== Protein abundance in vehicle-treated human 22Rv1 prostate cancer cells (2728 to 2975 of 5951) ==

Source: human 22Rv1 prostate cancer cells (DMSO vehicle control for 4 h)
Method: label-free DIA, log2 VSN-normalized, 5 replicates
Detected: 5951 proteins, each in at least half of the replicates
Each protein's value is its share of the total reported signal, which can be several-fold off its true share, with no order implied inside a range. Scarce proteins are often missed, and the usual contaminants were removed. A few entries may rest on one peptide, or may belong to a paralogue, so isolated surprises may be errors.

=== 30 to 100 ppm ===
AARS2 Alanine--tRNA ligase, mitochondrial
ABCB10 ATP-binding cassette sub-family B member 10, mitochondrial
ABI2 Abl interactor 2
ACBD5 Acyl-CoA-binding domain-containing protein 5
ACSL3 Fatty acid CoA ligase Acsl3
AIDA Axin interactor, dorsalization-associated protein
ALDH5A1 Succinate-semialdehyde dehydrogenase, mitochondrial
AP1S1 AP-1 complex subunit sigma-1A
AP3M2 AP-3 complex subunit mu-2
APIP Methylthioribulose-1-phosphate dehydratase
APOOL MICOS complex subunit MIC27
ARFGEF3 Brefeldin A-inhibited guanine nucleotide-exchange protein 3
ARHGEF2 Rho guanine nucleotide exchange factor 2
B4GALNT2 Beta-1,4 N-acetylgalactosaminyltransferase 2
BDH1 D-beta-hydroxybutyrate dehydrogenase, mitochondrial
BDH2 Dehydrogenase/reductase SDR family member 6
BOD1L1 Biorientation of chromosomes in cell division protein 1-like 1
BPIFB1 BPI fold-containing family B member 1
BROX BRO1 domain-containing protein BROX
C2CD5 C2 domain-containing protein 5
CARMIL1 F-actin-uncapping protein LRRC16A
CASK Peripheral plasma membrane protein CASK
CBX8 Chromobox protein homolog 8
CCDC12 Coiled-coil domain-containing protein 12
CCDC167 Coiled-coil domain-containing protein 167
CCDC86 Coiled-coil domain-containing protein 86
CELF1 CUGBP Elav-like family member 1
CENATAC Centrosomal AT-AC splicing factor
CGNL1 Cingulin-like protein 1
CHST14 Carbohydrate sulfotransferase 14
CLCC1 Chloride channel CLIC-like protein 1
CLDN3 Claudin-3
CNIH4 Protein cornichon homolog 4
CNN2 Calponin-2
CNN3 Calponin-3
CNOT10 CCR4-NOT transcription complex subunit 10
CNOT7 CCR4-NOT transcription complex subunit 7
COG3 Conserved oligomeric Golgi complex subunit 3
COQ5 2-methoxy-6-polyprenyl-1,4-benzoquinol methylase, mitochondrial
COQ7 NADPH-dependent 3-demethoxyubiquinone 3-hydroxylase, mitochondrial
COQ8A Atypical kinase COQ8A, mitochondrial
CRYL1 Lambda-crystallin homolog
CSNK1A1 Casein kinase I isoform alpha
CSNK1E Casein kinase I isoform epsilon
CTSA Lysosomal protective protein
CTSB Cathepsin B
CUL2 Cullin-2
CUSTOS Protein CUSTOS
CUX1 Homeobox protein cut-like 1
CWC27 Spliceosome-associated protein CWC27 homolog
CYSTM1 Cysteine-rich and transmembrane domain-containing protein 1
DCTN4 Dynactin subunit 4
DDX19B ATP-dependent RNA helicase DDX19B
DDX53 Probable ATP-dependent RNA helicase DDX53
DDX55 ATP-dependent RNA helicase DDX55
DERL1 Derlin-1
DHRS7 Dehydrogenase/reductase SDR family member 7
DHRS7B Dehydrogenase/reductase SDR family member 7B
DHX33 ATP-dependent RNA helicase DHX33
DNAJC1 DnaJ homolog subfamily C member 1
DNAJC8 DnaJ homolog subfamily C member 8
DNTTIP2 Deoxynucleotidyltransferase terminal-interacting protein 2
EDC3 Enhancer of mRNA-decapping protein 3
EFL1 Elongation factor-like GTPase 1
EHD3 EH domain-containing protein 3
EIF2AK2 Interferon-induced, double-stranded RNA-activated protein kinase
ELOA Elongin-A
EMC4 ER membrane protein complex subunit 4
EMC7 Endoplasmic reticulum membrane protein complex subunit 7
EPB41L2 Band 4.1-like protein 2
EXOC7 Exocyst complex component 7
EXOSC1 Exosome complex component CSL4
FAM114A2 Protein FAM114A2
FAM98A Protein FAM98A
FANCD2 Fanconi anemia group D2 protein
FASTKD2 FAST kinase domain-containing protein 2, mitochondrial
FBXO22 F-box only protein 22
FDX2 Ferredoxin-2, mitochondrial
FKBP15 FK506-binding protein 15
FLOT1 Flotillin-1
FLOT2 Flotillin-2
FRG1 Protein FRG1
FXYD3 FXYD domain-containing ion transport regulator 3
GABPA GA-binding protein alpha chain
GHDC GH3 domain-containing protein
GIPC1 PDZ domain-containing protein GIPC1
GLB1 Beta-galactosidase
GMPPA Mannose-1-phosphate guanylyltransferase regulatory subunit alpha
GOPC Golgi-associated PDZ and coiled-coil motif-containing protein
GSTZ1 Maleylacetoacetate isomerase
H2AC21 Histone H2A type 2-B
H3C15 Histone H3.2
HACL1 2-hydroxyacyl-CoA lyase 1
HECTD1 E3 ubiquitin-protein ligase HECTD1
HIBCH 3-hydroxyisobutyryl-CoA hydrolase, mitochondrial
HIF1AN Hypoxia-inducible factor 1-alpha inhibitor
HIP1 Huntingtin-interacting protein 1
HMGA1 High mobility group protein HMG-I/HMG-Y
HMMR Hyaluronan mediated motility receptor
HS1BP3 HCLS1-binding protein 3
IGF2BP3 Insulin-like growth factor 2 mRNA-binding protein 3
INCENP Inner centromere protein
ISCU Iron-sulfur cluster assembly enzyme ISCU
KDM2A Lysine-specific demethylase 2A
KDM3B Lysine-specific demethylase 3B
KIF21A Kinesin-like protein KIF21A
KIF4A Chromosome-associated kinesin KIF4A
KPNA1 Importin subunit alpha-5
KRT7 Keratin, type II cytoskeletal 7
LAMP1 Lysosome-associated membrane glycoprotein 1
LARP4B La-related protein 4B
LLPH Protein LLP homolog
LRRFIP2 Leucine-rich repeat flightless-interacting protein 2
LSM14A Protein LSM14 homolog A
MAIP1 m-AAA protease-interacting protein 1, mitochondrial
MAP2K3 Dual specificity mitogen-activated protein kinase kinase 3
MB Myoglobin
MDN1 Midasin
MED20 Mediator of RNA polymerase II transcription subunit 20
MIA2 Melanoma inhibitory activity protein 2
MORC2 ATPase MORC2
MPDU1 Mannose-P-dolichol utilization defect 1 protein
MPHOSPH8 M-phase phosphoprotein 8
MRGBP MRG/MORF4L-binding protein
MRPL20 Large ribosomal subunit protein bL20m
MRPL53 Large ribosomal subunit protein mL53
MRPS18A Large ribosomal subunit protein mL66
NAA11 N-alpha-acetyltransferase 11
NCBP3 Nuclear cap-binding protein subunit 3
NEDD4L E3 ubiquitin-protein ligase NEDD4-like
NELFA Negative elongation factor A
NIP7 60S ribosome subunit biogenesis protein NIP7 homolog
NOC3L Nucleolar complex protein 3 homolog
NOP53 Ribosome biogenesis protein NOP53
NPM2 Nucleoplasmin-2
NSD2 Histone-lysine N-methyltransferase NSD2
NUDCD1 NudC domain-containing protein 1
NUDT16L1 Tudor-interacting repair regulator protein
NUFIP2 FMR1-interacting protein NUFIP2
OCRL Inositol polyphosphate 5-phosphatase OCRL
OPA1 Dynamin-like GTPase OPA1, mitochondrial
OS9 Protein OS-9
PAK1IP1 p21-activated protein kinase-interacting protein 1
PCSK1N ProSAAS
PCYOX1 Prenylcysteine oxidase 1
PCYT1A Choline-phosphate cytidylyltransferase A
PDCD2 Programmed cell death protein 2
PDK3 [Pyruvate dehydrogenase (acetyl-transferring)] kinase isozyme 3, mitochondrial
PEX19 Peroxisomal biogenesis factor 19
PFKFB2 6-phosphofructo-2-kinase/fructose-2,6-bisphosphatase 2
PIN4 Peptidyl-prolyl cis-trans isomerase NIMA-interacting 4
PLEKHF1 Pleckstrin homology domain-containing family F member 1
POLD2 DNA polymerase delta subunit 2
POLD3 DNA polymerase delta subunit 3
POLR1F DNA-directed RNA polymerase I subunit RPA43
PPIL1 Peptidyl-prolyl cis-trans isomerase-like 1
PPP3R1 Calcineurin subunit B type 1
PPP4R2 Serine/threonine-protein phosphatase 4 regulatory subunit 2
PPWD1 Peptidylprolyl isomerase domain and WD repeat-containing protein 1
PRRC1 Protein PRRC1
PTCD3 Small ribosomal subunit protein mS39
PTGR2 Prostaglandin reductase 2
QKI KH domain-containing RNA-binding protein QKI
RAB1A Ras-related protein Rab-1A
RAE1 mRNA export factor RAE1
RALGAPB Ral GTPase-activating protein subunit beta
RBM19 Probable RNA-binding protein 19
RBM28 RNA-binding protein 28
RBM42 RNA-binding protein 42
RCC1L RCC1-like G exchanging factor-like protein
RELCH RAB11-binding protein RELCH
RHOG Rho-related GTP-binding protein RhoG
RILPL1 RILP-like protein 1
RIOK1 Serine/threonine-protein kinase RIO1
ROCK2 Rho-associated protein kinase 2
RPL7L1 Ribosomal protein uL30-like
RPP30 Ribonuclease P protein subunit p30
RRAGC Ras-related GTP-binding protein C
RRBP1 Ribosome-binding protein 1
RRP36 Ribosomal RNA processing protein 36 homolog
SAMD1 Sterile alpha motif domain-containing protein 1
SCAF8 SR-related and CTD-associated factor 8
SEC23A Protein transport protein Sec23A
SEPTIN8 Septin-8
SETD7 Histone-lysine N-methyltransferase SETD7
SFSWAP Splicing factor, suppressor of white-apricot homolog
SLAIN2 SLAIN motif-containing protein 2
SLC25A20 Mitochondrial carnitine/acylcarnitine carrier protein
SLC7A1 High affinity cationic amino acid transporter 1
SLX9 Ribosome biogenesis protein SLX9 homolog
SMUG1 Single-strand selective monofunctional uracil DNA glycosylase
SNAP23 Synaptosomal-associated protein 23
SNF8 Vacuolar-sorting protein SNF8
SNX12 Sorting nexin-12
SORT1 Sortilin
SPC24 Kinetochore protein Spc24
STAG1 Cohesin subunit SA-1
STAM Signal transducing adapter molecule 1
STRBP Spermatid perinuclear RNA-binding protein
STRN4 Striatin-4
STX12 Syntaxin-12
STXBP3 Syntaxin-binding protein 3
SUCLG1 Succinate--CoA ligase [ADP/GDP-forming] subunit alpha, mitochondrial
SUDS3 Sin3 histone deacetylase corepressor complex component SDS3
SYAP1 Synapse-associated protein 1
TAX1BP3 Tax1-binding protein 3
TBCE Tubulin-specific chaperone E
TDP2 Tyrosyl-DNA phosphodiesterase 2
TERF2 Telomeric repeat-binding factor 2
TFB1M Dimethyladenosine transferase 1, mitochondrial
TIMP1 Metalloproteinase inhibitor 1
TIPIN TIMELESS-interacting protein
TM9SF1 Transmembrane 9 superfamily member 1
TMEM192 Transmembrane protein 192
TMEM258 Dolichyl-diphosphooligosaccharide--protein glycosyltransferase subunit TMEM258
TMTC3 Protein O-mannosyl-transferase TMTC3
TONSL Tonsoku-like protein
TOP3A DNA topoisomerase 3-alpha
TPD52L1 Tumor protein D53
TPX2 Targeting protein for Xklp2
TRAPPC1 Trafficking protein particle complex subunit 1
TRIM25 E3 ubiquitin/ISG15 ligase TRIM25
TRIM3 Tripartite motif-containing protein 3
TRMT6 tRNA (adenine(58)-N(1))-methyltransferase non-catalytic subunit TRM6
TSPYL4 Testis-specific Y-encoded-like protein 4
TSR2 Pre-rRNA-processing protein TSR2 homolog
U2AF1 Splicing factor U2AF 35 kDa subunit
UBE2D1/UBE2D4 Ubiquitin-conjugating enzyme E2 D1
UHRF1 E3 ubiquitin-protein ligase UHRF1
URB2 Unhealthy ribosome biogenesis protein 2 homolog
VAMP2 Vesicle-associated membrane protein 2
VAMP8 Vesicle-associated membrane protein 8
VIM Vimentin
VKORC1L1 Vitamin K epoxide reductase complex subunit 1-like protein 1
VMA22 Vacuolar ATPase assembly protein VMA22
VPS18 Vacuolar protein sorting-associated protein 18 homolog
VPS51 Vacuolar protein sorting-associated protein 51 homolog
VPS72 Vacuolar protein sorting-associated protein 72 homolog
WDR11 WD repeat-containing protein 11
WDR26 WD repeat-containing protein 26
XRN1 5'-3' exoribonuclease 1
YIF1A Protein YIF1A
YIPF3 Protein YIPF3
ZC3H14 Zinc finger CCCH domain-containing protein 14
ZFR Zinc finger RNA-binding protein
ZNF512B Zinc finger protein 512B
ZNF622 Cytoplasmic 60S subunit biogenesis factor ZNF622
ZW10 Centromere/kinetochore protein zw10 homolog